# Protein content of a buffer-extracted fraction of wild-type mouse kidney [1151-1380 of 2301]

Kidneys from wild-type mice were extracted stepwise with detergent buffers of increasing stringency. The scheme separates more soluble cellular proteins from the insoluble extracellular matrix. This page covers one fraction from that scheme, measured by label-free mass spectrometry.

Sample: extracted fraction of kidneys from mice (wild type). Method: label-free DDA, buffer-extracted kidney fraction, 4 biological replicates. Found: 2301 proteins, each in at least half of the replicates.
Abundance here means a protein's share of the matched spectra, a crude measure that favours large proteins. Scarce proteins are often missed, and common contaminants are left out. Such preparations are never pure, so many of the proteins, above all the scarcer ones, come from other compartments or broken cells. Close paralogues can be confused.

Rps7: 0.02%, known location: cytoplasm and cytoskeleton; Rps24: 0.02%, known location: cytoplasm and nucleus; Slc1a1: 0.02%, known location: cell membrane and apical cell membrane; Lamtor2: 0.02%, known location: late endosome membrane and lysosome; Mrps23: 0.02%, known location: mitochondrion; Eif3e: 0.019%, known location: cytoplasm and nucleus; P3h2: 0.019%, known location: endoplasmic reticulum and sarcoplasmic reticulum; Igfbp7: 0.019%, known location: secreted; Glb1l2: 0.019%, found in 3 of 4, known location: secreted; Akr1b1: 0.019%, known location: cytoplasm; Mapk1: 0.019%, known location: cytoplasm and cytoskeleton; Rab35: 0.019%, known location: cell membrane and membrane; Slc9a3: 0.019%, known location: apical cell membrane and cell membrane; Capza1: 0.019%, known location: cytoplasm and cytoskeleton; Letmd1: 0.019%, known location: mitochondrion and nucleus; Aaas: 0.019%, known location: nucleus and nuclear pore complex; Actbl2: 0.019%, known location: cytoplasm and cytoskeleton.
G3UWD9: 0.019%; Pi4ka: 0.019%, known location: cytoplasm and cell membrane; Ebp: 0.019%, known location: endoplasmic reticulum and nucleus; Lpp: 0.019%, known location: nucleus and cytoplasm; Tmem143: 0.019%, known location: membrane; Slc15a2: 0.019%, known location: apical cell membrane and cytoplasmic vesicle; Apoo: 0.019%, known location: mitochondrion and endoplasmic reticulum; Ddx17: 0.019%, known location: nucleus and nucleolus; Myl6: 0.019%; Nars1: 0.019%; Sptbn2: 0.019%; Npm1: 0.019%, known location: nucleus and nucleolus; Atp6ap1: 0.019%, known location: endoplasmic reticulum and cytoplasmic vesicle; Mrpl48: 0.019%, known location: mitochondrion; Hsph1: 0.019%, known location: cytoplasm and nucleus; Acot1/Acot2: 0.019%, known location: cytoplasm and cytosol; Mtx1: 0.019%, known location: mitochondrion.
Puf60: 0.019%, known location: nucleus; Mrpl19: 0.019%, known location: mitochondrion; Mrpl46: 0.017%, known location: mitochondrion; Kif5c/Kif5a/Kif5b: 0.017%, known location: cytoplasm and cytoskeleton; Ogfod3: 0.017%, known location: membrane; Mug1: 0.017%, known location: secreted; Mix23: 0.017%; Hspa12a: 0.017%, known location: cytoplasm and nucleus; Magt1: 0.017%, known location: cell membrane and endoplasmic reticulum; Afg1l: 0.017%, known location: mitochondrion; Rpl27a: 0.017%, known location: cytoplasm; Rmdn3: 0.017%, known location: mitochondrion and cytoplasm; Usp2: 0.017%, known location: cytoplasm and perinuclear region; Fmo3/Fmo4: 0.017%, known location: microsome membrane and endoplasmic reticulum; Galnt1/Galnt13: 0.017%, known location: Golgi and secreted; Snx1: 0.017%, known location: endosome membrane and Golgi; H1-1: 0.017%, known location: nucleus and chromosome.
Iba57: 0.017%, known location: mitochondrion; Slc25a46: 0.017%, known location: mitochondrion; P4ha1: 0.017%, known location: endoplasmic reticulum; Stxbp3: 0.017%, known location: cytoplasm and cytosol; Slirp: 0.017%, known location: mitochondrion and nucleus; Mrpl39: 0.017%, known location: mitochondrion; Fabp4: 0.017%, known location: cytoplasm and nucleus; Cobll1: 0.017%; Tmlhe: 0.017%, known location: mitochondrion; Gpx5/Gpx3: 0.017%, known location: secreted; Gpx4: 0.017%, known location: mitochondrion and cytoplasm; Ran/Rasl2-9: 0.017%, known location: nucleus and cytoplasm; Fbl/Fbll1: 0.017%, known location: nucleus and nucleolus; Tm9sf1: 0.017%, known location: lysosome and cytoplasmic vesicle; Npl: 0.017%, known location: cytoplasm; Fkbp4: 0.017%, known location: cytoplasm and cytosol; Farsb: 0.017%, found in 3 of 4, known location: cytoplasm.
Abca17/Abca3: 0.017%, found in 3 of 4, known location: endoplasmic reticulum and cytoplasm; Zmpste24: 0.017%, known location: endoplasmic reticulum and nucleus; Myo1g/Myo1d: 0.017%, known location: cell membrane and cell projection; Mrpl16: 0.017%, known location: mitochondrion; Arl1: 0.017%, known location: Golgi and membrane; Sec13: 0.017%, known location: cytoplasmic vesicle and copii-coated vesicle membrane; Slc12a7: 0.017%, known location: cell membrane; Mrps30: 0.017%, known location: mitochondrion; Acss2: 0.017%, known location: cytoplasm and cytosol; Txndc12: 0.017%, known location: endoplasmic reticulum; Rras2: 0.017%, known location: cell membrane and Golgi; Lta4h: 0.017%, known location: cytoplasm; Cbr4: 0.017%, known location: mitochondrion; Oxsm: 0.017%, known location: mitochondrion; Slc33a1: 0.017%, known location: endoplasmic reticulum; Fkbp8: 0.017%, known location: mitochondrion; Sf3a1: 0.017%, known location: nucleus.
Npc2: 0.017%, known location: secreted and endoplasmic reticulum; Eif2s1: 0.017%, known location: cytoplasm and stress granule; Irgm1: 0.017%, known location: Golgi and cell membrane; Atp5f1d: 0.017%, known location: mitochondrion; Slc37a4: 0.017%; Cr1l: 0.017%, known location: membrane; Comt: 0.017%, known location: cytoplasm and cell membrane; Myo5b/Myo5a: 0.017%, known location: cytoplasm; Apoh: 0.017%, known location: secreted; Dhcr24: 0.017%, known location: endoplasmic reticulum and Golgi; Glyr1: 0.017%, found in 3 of 4, known location: nucleus and chromosome; Slc12a9: 0.017%, known location: cell membrane and lysosome; Timm21: 0.017%, known location: mitochondrion; Gnao1/Gnat1/Gnat2/…: 0.017%, known location: cell membrane and membrane; Ubxn4: 0.017%, known location: endoplasmic reticulum and nucleus; Pgam2: 0.017%; Tspan9: 0.017%, known location: membrane.
Mrpl3: 0.017%, known location: mitochondrion; Gusb: 0.017%, known location: lysosome and endoplasmic reticulum; Acnat2: 0.017%, known location: peroxisome; Asah1: 0.017%, known location: lysosome and secreted; Psmd5: 0.017%; Pisd: 0.017%, known location: mitochondrion and cytoplasm; Adck1: 0.017%, known location: mitochondrion; Cluh: 0.017%, known location: cytoplasm and cytoplasmic granule; Ahcyl2: 0.017%; Slc2a1: 0.017%, known location: cell membrane and photoreceptor inner segment; Slc27a1: 0.017%, known location: cell membrane and mitochondrion; Coq6: 0.017%, known location: mitochondrion and Golgi; Pgap1: 0.017%, known location: endoplasmic reticulum; Mrps17: 0.017%, known location: mitochondrion; Gpm6a: 0.017%, known location: cell membrane and cell projection; Abhd11: 0.017%, known location: mitochondrion; Rpl11: 0.017%, known location: nucleus and nucleolus.
Psma5: 0.017%, known location: cytoplasm and nucleus; Btd: 0.017%, known location: secreted and extracellular space; Aldh1b1: 0.017%, known location: mitochondrion; Snrnp40: 0.017%, known location: nucleus; Srsf7: 0.017%, known location: nucleus and cytoplasm; Pm20d1: 0.017%, known location: secreted; Galc: 0.017%, known location: lysosome; Enpp1: 0.017%, known location: cell membrane and basolateral cell membrane; Arhgap1: 0.017%, known location: cytoplasm; Tbl2: 0.017%; Mrrf: 0.017%, known location: mitochondrion; Parva: 0.017%, known location: cell junction and focal adhesion; Phpt1: 0.017%, known location: cytoplasm; Gsta4: 0.017%, known location: cytoplasm; Thrap3: 0.017%, known location: nucleus and nucleoplasm; Mrpl13: 0.017%, known location: mitochondrion; Snx9: 0.017%, found in 3 of 4, known location: cytoplasmic vesicle membrane and cell membrane.
Acad12: 0.017%; Fabp5: 0.017%, known location: cytoplasm and nucleus; Slc30a1: 0.017%, known location: cell membrane and basolateral cell membrane; Fxr1: 0.017%, known location: cytoplasm and cytoplasmic ribonucleoprotein granule; Mrps2: 0.017%, known location: mitochondrion; Me3: 0.017%, known location: mitochondrion; Atic: 0.017%, known location: cytoplasm and cytosol; Cers2: 0.017%, known location: endoplasmic reticulum; Eif3i: 0.017%, known location: cytoplasm; Ranbp2: 0.017%, known location: nucleus and nuclear pore complex; Gpc4: 0.017%, known location: cell membrane and secreted; Tmem214: 0.017%, known location: endoplasmic reticulum; Eps8l2: 0.017%, known location: cytoplasm and cell projection; Mrpl27: 0.017%, known location: mitochondrion; Kars1: 0.017%, known location: cytoplasm and cytosol; Sgpl1: 0.017%, known location: endoplasmic reticulum; Taco1: 0.017%, known location: mitochondrion.
Rpl28: 0.017%, known location: cytoplasm; Ero1a: 0.017%, known location: endoplasmic reticulum and Golgi; Rdh16f2: 0.017%; Acot8: 0.017%, known location: peroxisome; Cmpk1: 0.017%, known location: nucleus and cytoplasm; Vapb: 0.017%, known location: endoplasmic reticulum; Rps11: 0.017%, known location: cytoplasm and nucleus; F11r: 0.017%, known location: cell junction and tight junction; Aspa: 0.017%, known location: cytoplasm and nucleus; Adh1: 0.017%, known location: cytoplasm; Txnl1: 0.017%, known location: cytoplasm and nucleus; Smpdl3a: 0.017%, known location: secreted; Rars1: 0.017%, known location: cytoplasm and cytosol; Serpina1b: 0.017%, known location: secreted; Dstn: 0.017%; Gramd1b: 0.017%, known location: endoplasmic reticulum and cell membrane; Actr1a: 0.017%, known location: cytoplasm and cytoskeleton.
Anp32b: 0.017%, known location: nucleus; Galnt3: 0.017%, known location: Golgi; Slc47a1: 0.017%, known location: cell membrane and apical cell membrane; Etf1: 0.017%, known location: cytoplasm; Bckdk: 0.017%, known location: mitochondrion; Arpc5l: 0.017%, known location: cytoplasm and cytoskeleton; Snrnp70: 0.017%, known location: nucleus and nucleoplasm; Cmbl: 0.017%, known location: cytoplasm and cytosol; Pnpla6: 0.017%, known location: endoplasmic reticulum; Bcam: 0.017%, known location: cell membrane; Ces1c: 0.016%, known location: endoplasmic reticulum; Psma2: 0.016%, known location: cytoplasm and nucleus; Slc17a7/Slc17a2/Slc17a1/…: 0.016%, known location: cytoplasmic vesicle and secretory vesicle; Blmh: 0.016%, known location: cytoplasm and cytoplasmic granule; Rplp1: 0.016%; Acss3: 0.016%, known location: mitochondrion; Erap1: 0.016%, known location: endoplasmic reticulum.
Cfh: 0.015%, known location: secreted; Tmod3: 0.015%, known location: cytoplasm and cytoskeleton; Mrps25: 0.014%, known location: mitochondrion; Pafah2: 0.014%, known location: cytoplasm and membrane; Slc25a17: 0.014%, known location: cytoplasm and peroxisome; Lpcat3: 0.014%, known location: endoplasmic reticulum; Nadk2: 0.014%, known location: mitochondrion; Sar1a: 0.014%, known location: endoplasmic reticulum and Golgi; Rdh13: 0.014%, known location: mitochondrion; Armc10: 0.014%, known location: endoplasmic reticulum and mitochondrion; Hnrnpc: 0.014%, known location: nucleus; Akr1c13: 0.014%; Acot12: 0.014%, found in 3 of 4, known location: cytoplasm and cytosol; Tln2: 0.014%, known location: cytoplasm and cell junction; Hmgcs2: 0.014%, known location: mitochondrion; Mtap: 0.014%, found in 3 of 4, known location: cytoplasm and nucleus; FAM120A: 0.014%, known location: cytoplasm and cell membrane.
Lipa: 0.014%, found in 3 of 4, known location: lysosome; Epb41l3: 0.014%; Nudt12: 0.014%, known location: cytoplasm and peroxisome; Fggy: 0.014%; Ap3m1: 0.014%, known location: Golgi and cytoplasmic vesicle membrane; Sdhd: 0.014%, known location: mitochondrion; Pcbd1: 0.014%, known location: cytoplasm and nucleus; Ncstn: 0.014%, known location: membrane and cytoplasmic vesicle membrane; Snap23: 0.014%, known location: cell membrane and synapse; Hnrnph2: 0.014%, known location: nucleus and nucleoplasm; Hexb: 0.014%, known location: lysosome and cytoplasmic vesicle; Mrps22: 0.014%, known location: mitochondrion; Rala: 0.014%, known location: cell membrane and cleavage furrow; Tpcn1: 0.014%, known location: lysosome and endosome membrane; Fermt2: 0.014%, known location: cytoplasm and cell cortex; Fth1: 0.014%, known location: cytoplasm and cytoplasmic vesicle; Csrp1: 0.014%, known location: nucleus.
Slc7a7: 0.014%, known location: basolateral cell membrane; Iyd: 0.014%, known location: cell membrane and cytoplasmic vesicle membrane; Neu1: 0.014%, known location: lysosome and cell membrane; Sult1c2: 0.014%, known location: cytoplasm and lysosome; Pals1: 0.014%, known location: Golgi and cell membrane; Psmd6: 0.014%; Eif3f: 0.014%, known location: cytoplasm; Txnrd1: 0.014%, known location: cytoplasm; Coq7: 0.014%, known location: mitochondrion.